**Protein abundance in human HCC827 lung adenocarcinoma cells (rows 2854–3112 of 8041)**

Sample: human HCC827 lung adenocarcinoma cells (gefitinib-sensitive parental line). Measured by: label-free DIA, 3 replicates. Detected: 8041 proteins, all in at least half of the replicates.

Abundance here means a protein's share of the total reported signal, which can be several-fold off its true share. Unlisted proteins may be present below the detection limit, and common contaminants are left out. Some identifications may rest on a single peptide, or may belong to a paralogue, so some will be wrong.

| gene | accession | description | share (ppm) | seen in |
| --- | --- | --- | --- | --- |
| NRK | Q7Z2Y5 | Nik-related protein kinase | 58 | 3/3 |
| HAGH | Q16775 | Hydroxyacylglutathione hydrolase, mitochondrial | 58 | 3/3 |
| CIRBP | Q14011 | Cold-inducible RNA-binding protein | 58 | 3/3 |
| KIF2A | O00139 | Kinesin-like protein KIF2A | 58 | 3/3 |
| DDX54 | Q8TDD1 | ATP-dependent RNA helicase DDX54 | 58 | 3/3 |
| VPS26B | Q4G0F5 | Vacuolar protein sorting-associated protein 26B | 58 | 3/3 |
| ERGIC3 | Q9Y282 | Endoplasmic reticulum-Golgi intermediate compartment protein 3 | 58 | 3/3 |
| PDCD2L | Q9BRP1 | Programmed cell death protein 2-like | 58 | 3/3 |
| EXT2 | Q93063 | Exostosin-2 | 58 | 3/3 |
| PARP10 | Q53GL7 | Protein mono-ADP-ribosyltransferase PARP10 | 57 | 3/3 |
| MRPL16 | Q9NX20 | Large ribosomal subunit protein uL16m | 57 | 3/3 |
| BICD2 | Q8TD16 | Protein bicaudal D homolog 2 | 57 | 3/3 |
| TOMM34 | Q15785 | Mitochondrial import receptor subunit TOM34 | 57 | 3/3 |
| PITPNM1 | O00562 | Membrane-associated phosphatidylinositol transfer protein 1 | 57 | 3/3 |
| LIG1 | P18858 | DNA ligase 1 | 57 | 3/3 |
| PPP1R10 | Q96QC0 | Serine/threonine-protein phosphatase 1 regulatory subunit 10 | 57 | 3/3 |
| ERBIN | Q96RT1 | Erbin | 57 | 3/3 |
| MIPEP | Q99797 | Mitochondrial intermediate peptidase | 57 | 3/3 |
| LRRC47 | Q8N1G4 | Leucine-rich repeat-containing protein 47 | 57 | 3/3 |
| STT3B | Q8TCJ2 | Dolichyl-diphosphooligosaccharide--protein glycosyltransferase subunit STT3B | 57 | 3/3 |
| GBA1 | P04062 | Lysosomal acid glucosylceramidase | 57 | 3/3 |
| DNPEP | Q9ULA0 | Aspartyl aminopeptidase | 57 | 3/3 |
| TIMELESS | Q9UNS1 | Protein timeless homolog | 57 | 3/3 |
| GRN | P28799 | Progranulin | 57 | 3/3 |
| ERCC6L | Q2NKX8 | DNA excision repair protein ERCC-6-like | 57 | 3/3 |
| TNC | P24821 | Tenascin | 57 | 3/3 |
| MAP3K2 | Q9Y2U5 | Mitogen-activated protein kinase kinase kinase 2 | 57 | 3/3 |
| PTPRJ | Q12913 | Receptor-type tyrosine-protein phosphatase eta | 57 | 3/3 |
| MIA3 | Q5JRA6 | Transport and Golgi organization protein 1 homolog | 57 | 3/3 |
| PFN2 | P35080 | Profilin-2 | 57 | 3/3 |
| HDHD5 | Q9BXW7 | Haloacid dehalogenase-like hydrolase domain-containing 5 | 57 | 3/3 |
| MICAL3 | Q7RTP6 | [F-actin]-monooxygenase MICAL3 | 57 | 3/3 |
| DPP3 | Q9NY33 | Dipeptidyl peptidase 3 | 57 | 3/3 |
| KIRREL1 | Q96J84 | Kin of IRRE-like protein 1 | 57 | 3/3 |
| LETM1 | O95202 | Mitochondrial proton/calcium exchanger protein | 57 | 3/3 |
| POLR1E | Q9GZS1 | DNA-directed RNA polymerase I subunit RPA49 | 57 | 3/3 |
| FHOD1 | Q9Y613 | FH1/FH2 domain-containing protein 1 | 57 | 3/3 |
| AGO1 | Q9UL18 | Protein argonaute-1 | 57 | 3/3 |
| DHX37 | Q8IY37 | Probable ATP-dependent RNA helicase DHX37 | 57 | 3/3 |
| UMPS | P11172 | Uridine 5'-monophosphate synthase | 57 | 3/3 |
| OTUD6B | Q8N6M0 | Deubiquitinase OTUD6B | 57 | 3/3 |
| SF3B5 | Q9BWJ5 | Splicing factor 3B subunit 5 | 57 | 3/3 |
| TEX264 | Q9Y6I9 | Testis-expressed protein 264 | 57 | 3/3 |
| PPIF | P30405 | Peptidyl-prolyl cis-trans isomerase F, mitochondrial | 57 | 3/3 |
| CNNM4 | Q6P4Q7 | Metal transporter CNNM4 | 57 | 3/3 |
| GULP1 | Q9UBP9 | PTB domain-containing engulfment adapter protein 1 | 56 | 3/3 |
| TMED7 | Q9Y3B3 | Transmembrane emp24 domain-containing protein 7 | 56 | 3/3 |
| AKR7A2 | O43488 | Aflatoxin B1 aldehyde reductase member 2 | 56 | 3/3 |
| SLC25A40 | Q8TBP6 | Mitochondrial glutathione transporter SLC25A40 | 56 | 3/3 |
| EPB41L1 | Q9H4G0 | Band 4.1-like protein 1 | 56 | 3/3 |
| MACF1 | Q9UPN3 | Microtubule-actin cross-linking factor 1, isoforms 1/2/3/4/5 | 56 | 3/3 |
| MIEN1 | Q9BRT3 | Migration and invasion enhancer 1 | 56 | 3/3 |
| ENC1 | O14682 | Ectoderm-neural cortex protein 1 | 56 | 3/3 |
| TRIM26 | Q12899 | Tripartite motif-containing protein 26 | 56 | 3/3 |
| YIPF5 | Q969M3 | Protein YIPF5 | 56 | 3/3 |
| RDH11 | Q8TC12 | Retinol dehydrogenase 11 | 56 | 3/3 |
| STEEP1 | Q9H5V9 | STING ER exit protein | 56 | 3/3 |
| METTL2B | Q6P1Q9 | tRNA N(3)-cytidine methyltransferase METTL2B | 56 | 3/3 |
| UBE2T | Q9NPD8 | Ubiquitin-conjugating enzyme E2 T | 56 | 3/3 |
| ATXN2 | Q99700 | Ataxin-2 | 56 | 3/3 |
| CFL2 | Q9Y281 | Cofilin-2 | 56 | 3/3 |
| CPPED1 | Q9BRF8 | Serine/threonine-protein phosphatase CPPED1 | 56 | 3/3 |
| NEK9 | Q8TD19 | Serine/threonine-protein kinase Nek9 | 56 | 3/3 |
| SDF4 | Q9BRK5 | 45 kDa calcium-binding protein | 56 | 3/3 |
| LEO1 | Q8WVC0 | RNA polymerase-associated protein LEO1 | 56 | 3/3 |
| FARSA | Q9Y285 | Phenylalanine--tRNA ligase alpha subunit | 56 | 3/3 |
| ADPRS | Q9NX46 | ADP-ribosylhydrolase ARH3 | 56 | 3/3 |
| DPM1 | O60762 | Dolichol-phosphate mannosyltransferase subunit 1 | 56 | 3/3 |
| IMPDH1 | P20839 | Inosine-5'-monophosphate dehydrogenase 1 | 56 | 3/3 |
| SELENOH | Q8IZQ5 | Selenoprotein H | 56 | 3/3 |
| PAK1IP1 | Q9NWT1 | p21-activated protein kinase-interacting protein 1 | 56 | 3/3 |
| HIGD2A | Q9BW72 | HIG1 domain family member 2A, mitochondrial | 56 | 3/3 |
| MORF4L2 | Q15014 | Mortality factor 4-like protein 2 | 56 | 3/3 |
| EIF4A2 | Q14240 | Eukaryotic initiation factor 4A-II | 56 | 3/3 |
| ATP6V0D1 | P61421 | V-type proton ATPase subunit d 1 | 56 | 3/3 |
| UBR2 | Q8IWV8 | E3 ubiquitin-protein ligase UBR2 | 56 | 3/3 |
| NUBP2 | Q9Y5Y2 | Cytosolic Fe-S cluster assembly factor NUBP2 | 56 | 3/3 |
| ARL14EP | Q8N8R7 | ARL14 effector protein | 56 | 3/3 |
| FBXO3 | Q9UK99 | F-box only protein 3 | 56 | 3/3 |
| OXSM | Q9NWU1 | 3-oxoacyl-[acyl-carrier-protein] synthase, mitochondrial | 56 | 3/3 |
| POLE2 | P56282 | DNA polymerase epsilon subunit 2 | 56 | 3/3 |
| MAT2B | Q9NZL9 | Methionine adenosyltransferase 2 subunit beta | 56 | 3/3 |
| MAGED2 | Q9UNF1 | Melanoma-associated antigen D2 | 56 | 3/3 |
| SNAP29 | O95721 | Synaptosomal-associated protein 29 | 56 | 3/3 |
| VKORC1 | Q9BQB6 | Vitamin K epoxide reductase complex subunit 1 | 56 | 3/3 |
| PIK3R1 | P27986 | Phosphatidylinositol 3-kinase regulatory subunit alpha | 56 | 3/3 |
| MAPK9 | P45984 | Mitogen-activated protein kinase 9 | 56 | 3/3 |
| RTCA | O00442 | RNA 3'-terminal phosphate cyclase | 56 | 3/3 |
| PCID2 | Q5JVF3 | PCI domain-containing protein 2 | 56 | 3/3 |
| AJUBA | Q96IF1 | LIM domain-containing protein ajuba | 55 | 3/3 |
| COPG2 | Q9UBF2 | Coatomer subunit gamma-2 | 55 | 3/3 |
| HDGFL3 | Q9Y3E1 | Hepatoma-derived growth factor-related protein 3 | 55 | 3/3 |
| CCDC71 | Q8IV32 | Coiled-coil domain-containing protein 71 | 55 | 3/3 |
| SLC16A1 | P53985 | Monocarboxylate transporter 1 | 55 | 3/3 |
| DNPH1 | O43598 | 5-hydroxymethyl-dUMP N-hydrolase | 55 | 3/3 |
| DSCC1 | Q9BVC3 | Sister chromatid cohesion protein DCC1 | 55 | 3/3 |
| PEPD | P12955 | Xaa-Pro dipeptidase | 55 | 3/3 |
| PRPF31 | Q8WWY3 | U4/U6 small nuclear ribonucleoprotein Prp31 | 55 | 3/3 |
| UBAP2 | Q5T6F2 | Ubiquitin-associated protein 2 | 55 | 3/3 |
| IVNS1ABP | Q9Y6Y0 | Influenza virus NS1A-binding protein | 55 | 3/3 |
| LRRC8E | Q6NSJ5 | Volume-regulated anion channel subunit LRRC8E | 55 | 3/3 |
| NGDN | Q8NEJ9 | Neuroguidin | 55 | 3/3 |
| ZC3H7A | Q8IWR0 | Zinc finger CCCH domain-containing protein 7A | 55 | 3/3 |
| DHCR7 | Q9UBM7 | 7-dehydrocholesterol reductase | 55 | 3/3 |
| TRIM14 | Q14142 | Tripartite motif-containing protein 14 | 55 | 3/3 |
| SUMO2 | P61956 | Small ubiquitin-related modifier 2 | 55 | 3/3 |
| PRTFDC1 | Q9NRG1 | Phosphoribosyltransferase domain-containing protein 1 | 55 | 3/3 |
| NUDCD1 | Q96RS6 | NudC domain-containing protein 1 | 55 | 3/3 |
| IMPA1 | P29218 | Inositol monophosphatase 1 | 55 | 3/3 |
| KIF3A | Q9Y496 | Kinesin-like protein KIF3A | 55 | 3/3 |
| TRIM55 | Q9BYV6 | Tripartite motif-containing protein 55 | 55 | 3/3 |
| CPNE3 | O75131 | Copine-3 | 55 | 3/3 |
| RBM10 | P98175 | RNA-binding protein 10 | 55 | 3/3 |
| SNX12 | Q9UMY4 | Sorting nexin-12 | 55 | 3/3 |
| TRAPPC4 | Q9Y296 | Trafficking protein particle complex subunit 4 | 55 | 3/3 |
| FLNC | Q14315 | Filamin-C | 55 | 3/3 |
| GPKOW | Q92917 | G-patch domain and KOW motifs-containing protein | 55 | 3/3 |
| CCDC51 | Q96ER9 | Mitochondrial potassium channel | 55 | 3/3 |
| CCNB1 | P14635 | G2/mitotic-specific cyclin-B1 | 55 | 3/3 |
| MSI2 | Q96DH6 | RNA-binding protein Musashi homolog 2 | 55 | 3/3 |
| SCFD2 | Q8WU76 | Sec1 family domain-containing protein 2 | 55 | 3/3 |
| SNF8 | Q96H20 | Vacuolar-sorting protein SNF8 | 55 | 3/3 |
| PDLIM7 | Q9NR12 | PDZ and LIM domain protein 7 | 55 | 3/3 |
| ABHD11 | Q8NFV4 | sn-1-specific diacylglycerol lipase ABHD11 | 55 | 3/3 |
| ACSL1 | P33121 | Long-chain-fatty-acid--CoA ligase 1 | 55 | 3/3 |
| COA6 | Q5JTJ3 | Cytochrome c oxidase assembly factor 6 homolog | 55 | 3/3 |
| MUC16 | Q8WXI7 | Mucin-16 | 55 | 3/3 |
| GNA11 | P29992 | Guanine nucleotide-binding protein subunit alpha-11 | 54 | 3/3 |
| GTF3C4 | Q9UKN8 | General transcription factor 3C polypeptide 4 | 54 | 3/3 |
| ACOT1 | Q86TX2 | Acyl-coenzyme A thioesterase 1 | 54 | 3/3 |
| PITPNA | Q00169 | Phosphatidylinositol transfer protein alpha isoform | 54 | 3/3 |
| RBM4 | Q9BWF3 | RNA-binding protein 4 | 54 | 3/3 |
| STRIP1 | Q5VSL9 | Striatin-interacting protein 1 | 54 | 3/3 |
| PMAIP1 | Q13794 | Phorbol-12-myristate-13-acetate-induced protein 1 | 54 | 3/3 |
| NFU1 | Q9UMS0 | NFU1 iron-sulfur cluster scaffold homolog, mitochondrial | 54 | 3/3 |
| KIAA0586 | Q9BVV6 | Protein TALPID3 | 54 | 3/3 |
| MRPS5 | P82675 | Small ribosomal subunit protein uS5m | 54 | 3/3 |
| AFG3L2 | Q9Y4W6 | Mitochondrial inner membrane m-AAA protease component AFG3L2 | 54 | 3/3 |
| MASTL | Q96GX5 | Serine/threonine-protein kinase greatwall | 54 | 3/3 |
| TTC9C | Q8N5M4 | Tetratricopeptide repeat protein 9C | 54 | 3/3 |
| COQ5 | Q5HYK3 | 2-methoxy-6-polyprenyl-1,4-benzoquinol methylase, mitochondrial | 54 | 3/3 |
| GPHN | Q9NQX3 | Gephyrin | 54 | 3/3 |
| CASC3 | O15234 | Protein CASC3 | 54 | 3/3 |
| MKLN1 | Q9UL63 | Muskelin | 54 | 3/3 |
| STEAP2 | Q8NFT2 | Metalloreductase STEAP2 | 54 | 3/3 |
| DHRS4 | Q9BTZ2 | Dehydrogenase/reductase SDR family member 4 | 54 | 3/3 |
| MGA | Q8IWI9 | MAX gene-associated protein | 54 | 3/3 |
| KHNYN | O15037 | Protein KHNYN | 54 | 3/3 |
| WIZ | O95785 | Protein Wiz | 54 | 3/3 |
| RAB31 | Q13636 | Ras-related protein Rab-31 | 54 | 3/3 |
| RPE | Q96AT9 | Ribulose-phosphate 3-epimerase | 54 | 3/3 |
| TMX4 | Q9H1E5 | Thioredoxin-related transmembrane protein 4 | 54 | 3/3 |
| NIPBL | Q6KC79 | Nipped-B-like protein | 54 | 3/3 |
| UBA6 | A0AVT1 | Ubiquitin-like modifier-activating enzyme 6 | 54 | 3/3 |
| FN3KRP | Q9HA64 | Ketosamine-3-kinase | 54 | 3/3 |
| ARID1A | O14497 | AT-rich interactive domain-containing protein 1A | 54 | 3/3 |
| SLC30A7 | Q8NEW0 | Zinc transporter 7 | 53 | 3/3 |
| UBA3 | Q8TBC4 | NEDD8-activating enzyme E1 catalytic subunit | 53 | 3/3 |
| SF3A2 | Q15428 | Splicing factor 3A subunit 2 | 53 | 3/3 |
| NSUN6 | Q8TEA1 | tRNA (cytosine(72)-C(5))-methyltransferase NSUN6 | 53 | 3/3 |
| SRSF5 | Q13243 | Serine/arginine-rich splicing factor 5 | 53 | 3/3 |
| MDC1 | Q14676 | Mediator of DNA damage checkpoint protein 1 | 53 | 3/3 |
| SLC25A16 | P16260 | Solute carrier family 25 member 16 | 53 | 3/3 |
| GTF3C5 | Q9Y5Q8 | General transcription factor 3C polypeptide 5 | 53 | 3/3 |
| CHD1L | Q86WJ1 | Chromodomain-helicase-DNA-binding protein 1-like | 53 | 3/3 |
| PDZD8 | Q8NEN9 | PDZ domain-containing protein 8 | 53 | 3/3 |
| SLC7A1 | P30825 | High affinity cationic amino acid transporter 1 | 53 | 3/3 |
| YTHDC1 | Q96MU7 | YTH domain-containing protein 1 | 53 | 3/3 |
| CNOT3 | O75175 | CCR4-NOT transcription complex subunit 3 | 53 | 3/3 |
| TRIM16 | O95361 | Tripartite motif-containing protein 16 | 53 | 3/3 |
| TAP2 | Q03519 | Antigen peptide transporter 2 | 53 | 3/3 |
| HELZ | P42694 | Probable helicase with zinc finger domain | 53 | 3/3 |
| ISOC1 | Q96CN7 | Isochorismatase domain-containing protein 1 | 53 | 3/3 |
| GCLC | P48506 | Glutamate--cysteine ligase catalytic subunit | 53 | 3/3 |
| EXOC2 | Q96KP1 | Exocyst complex component 2 | 53 | 3/3 |
| SH3KBP1 | Q96B97 | SH3 domain-containing kinase-binding protein 1 | 53 | 3/3 |
| TMOD3 | Q9NYL9 | Tropomodulin-3 | 53 | 3/3 |
| TMEM68 | Q96MH6 | DGAT1/2-independent enzyme synthesizing storage lipids | 53 | 3/3 |
| GTPBP6 | O43824 | Putative GTP-binding protein 6 | 53 | 3/3 |
| ESF1 | Q9H501 | ESF1 homolog | 53 | 3/3 |
| ZC3H13 | Q5T200 | Zinc finger CCCH domain-containing protein 13 | 53 | 3/3 |
| CORO2A | Q92828 | Coronin-2A | 53 | 3/3 |
| ESD | P10768 | S-formylglutathione hydrolase | 53 | 3/3 |
| RNF34 | Q969K3 | E3 ubiquitin-protein ligase RNF34 | 53 | 3/3 |
| ITSN2 | Q9NZM3 | Intersectin-2 | 53 | 3/3 |
| PPP4R2 | Q9NY27 | Serine/threonine-protein phosphatase 4 regulatory subunit 2 | 53 | 3/3 |
| P3H2 | Q8IVL5 | Prolyl 3-hydroxylase 2 | 53 | 3/3 |
| LYRM7 | Q5U5X0 | Complex III assembly factor LYRM7 | 53 | 3/3 |
| CNOT9 | Q92600 | CCR4-NOT transcription complex subunit 9 | 53 | 3/3 |
| RBM47 | A0AV96 | RNA-binding protein 47 | 53 | 3/3 |
| USP10 | Q14694 | Ubiquitin carboxyl-terminal hydrolase 10 | 52 | 3/3 |
| RBM26 | Q5T8P6 | RNA-binding protein 26 | 52 | 3/3 |
| MCCC1 | Q96RQ3 | Methylcrotonoyl-CoA carboxylase subunit alpha, mitochondrial | 52 | 3/3 |
| LLGL2 | Q6P1M3 | LLGL scribble cell polarity complex component 2 | 52 | 3/3 |
| ALG10 | Q5BKT4 | Dol-P-Glc:Glc(2)Man(9)GlcNAc(2)-PP-Dol alpha-1,2-glucosyltransferase | 52 | 3/3 |
| PHF6 | Q8IWS0 | PHD finger protein 6 | 52 | 3/3 |
| SUPV3L1 | Q8IYB8 | ATP-dependent RNA helicase SUPV3L1, mitochondrial | 52 | 3/3 |
| TLE3 | Q04726 | Transducin-like enhancer protein 3 | 52 | 3/3 |
| MEAK7 | Q6P9B6 | MTOR-associated protein MEAK7 | 52 | 3/3 |
| UTP15 | Q8TED0 | U3 small nucleolar RNA-associated protein 15 homolog | 52 | 3/3 |
| USP36 | Q9P275 | Ubiquitin carboxyl-terminal hydrolase 36 | 52 | 3/3 |
| RTKN | Q9BST9 | Rhotekin | 52 | 3/3 |
| NUBP1 | P53384 | Cytosolic Fe-S cluster assembly factor NUBP1 | 52 | 3/3 |
| RALGAPA2 | Q2PPJ7 | Ral GTPase-activating protein subunit alpha-2 | 52 | 3/3 |
| NUP153 | P49790 | Nuclear pore complex protein Nup153 | 52 | 3/3 |
| SPCS1 | Q9Y6A9 | Signal peptidase complex subunit 1 | 52 | 3/3 |
| FOXK2 | Q01167 | Forkhead box protein K2 | 52 | 3/3 |
| TBC1D13 | Q9NVG8 | TBC1 domain family member 13 | 52 | 3/3 |
| UCKL1 | Q9NWZ5 | Uridine-cytidine kinase-like 1 | 52 | 3/3 |
| GPX8 | Q8TED1 | Probable glutathione peroxidase 8 | 52 | 3/3 |
| NCDN | Q9UBB6 | Neurochondrin | 52 | 3/3 |
| RPL7L1 | Q6DKI1 | Ribosomal protein uL30-like | 52 | 3/3 |
| C6orf132 | Q5T0Z8 | Uncharacterized protein C6orf132 | 52 | 3/3 |
| WDR74 | Q6RFH5 | WD repeat-containing protein 74 | 52 | 3/3 |
| PTPN3 | P26045 | Tyrosine-protein phosphatase non-receptor type 3 | 52 | 3/3 |
| CDAN1 | Q8IWY9 | Codanin-1 | 52 | 3/3 |
| METTL1 | Q9UBP6 | tRNA (guanine-N(7)-)-methyltransferase | 52 | 3/3 |
| PATJ | Q8NI35 | InaD-like protein | 52 | 3/3 |
| MYO15B | Q96JP2 | Unconventional myosin-XVB | 52 | 2/3 |
| SAV1 | Q9H4B6 | Protein salvador homolog 1 | 52 | 3/3 |
| CTTNBP2NL | Q9P2B4 | CTTNBP2 N-terminal-like protein | 52 | 3/3 |
| ENAH | Q8N8S7 | Protein enabled homolog | 52 | 3/3 |
| CDK9 | P50750 | Cyclin-dependent kinase 9 | 52 | 3/3 |
| TACC3 | Q9Y6A5 | Transforming acidic coiled-coil-containing protein 3 | 52 | 3/3 |
| TBCEL | Q5QJ74 | Tubulin-specific chaperone cofactor E-like protein | 52 | 3/3 |
| CISD1 | Q9NZ45 | CDGSH iron-sulfur domain-containing protein 1 | 52 | 3/3 |
| ABCA12 | Q86UK0 | Glucosylceramide transporter ABCA12 | 52 | 3/3 |
| ABCF3 | Q9NUQ8 | ATP-binding cassette sub-family F member 3 | 52 | 3/3 |
| NCK1 | P16333 | SH2/SH3 adapter protein NCK1 | 52 | 3/3 |
| BOD1L1 | Q8NFC6 | Biorientation of chromosomes in cell division protein 1-like 1 | 52 | 3/3 |
| MRPS18B | Q9Y676 | Small ribosomal subunit protein mS40 | 52 | 3/3 |
| SPR | P35270 | Sepiapterin reductase | 52 | 3/3 |
| IPO9 | Q96P70 | Importin-9 | 52 | 3/3 |
| IDH3A | P50213 | Isocitrate dehydrogenase [NAD] subunit alpha, mitochondrial | 52 | 3/3 |
| FMR1 | Q06787 | Fragile X messenger ribonucleoprotein 1 | 52 | 3/3 |
| LAMTOR5 | O43504 | Ragulator complex protein LAMTOR5 | 52 | 3/3 |
| ARHGAP17 | Q68EM7 | Rho GTPase-activating protein 17 | 52 | 3/3 |
| ELMOD2 | Q8IZ81 | ELMO domain-containing protein 2 | 52 | 3/3 |
| MRPS23 | Q9Y3D9 | Small ribosomal subunit protein mS23 | 52 | 3/3 |
| RBM15 | Q96T37 | RNA-binding protein 15 | 51 | 3/3 |
| PDF | Q9HBH1 | Peptide deformylase, mitochondrial | 51 | 3/3 |
| COPS6 | Q7L5N1 | COP9 signalosome complex subunit 6 | 51 | 3/3 |
| ING5 | Q8WYH8 | Inhibitor of growth protein 5 | 51 | 3/3 |
| TOR1AIP2 | Q8NFQ8 | Torsin-1A-interacting protein 2 | 51 | 3/3 |
| CUL2 | Q13617 | Cullin-2 | 51 | 3/3 |
| CFDP1 | Q9UEE9 | Craniofacial development protein 1 | 51 | 3/3 |
| COQ9 | O75208 | Ubiquinone biosynthesis protein COQ9, mitochondrial | 51 | 3/3 |
| ACBD3 | Q9H3P7 | Golgi resident protein GCP60 | 51 | 3/3 |
| CD320 | Q9NPF0 | CD320 antigen | 51 | 3/3 |
| TTC19 | Q6DKK2 | Tetratricopeptide repeat protein 19, mitochondrial | 51 | 3/3 |
| NUCKS1 | Q9H1E3 | Nuclear ubiquitous casein and cyclin-dependent kinase substrate 1 | 51 | 3/3 |
| ARHGAP5 | Q13017 | Rho GTPase-activating protein 5 | 51 | 3/3 |
| CARS1 | P49589 | Cysteine--tRNA ligase, cytoplasmic | 51 | 3/3 |
| ZMYND8 | Q9ULU4 | MYND-type zinc finger-containing chromatin reader ZMYND8 | 51 | 3/3 |
| MPDU1 | O75352 | Mannose-P-dolichol utilization defect 1 protein | 51 | 3/3 |
| SPC24 | Q8NBT2 | Kinetochore protein Spc24 | 51 | 3/3 |
| GPX1 | P07203 | Glutathione peroxidase 1 | 51 | 3/3 |
| UBE2V2 | Q15819 | Ubiquitin-conjugating enzyme E2 variant 2 | 51 | 3/3 |
| PSMG4 | Q5JS54 | Proteasome assembly chaperone 4 | 51 | 3/3 |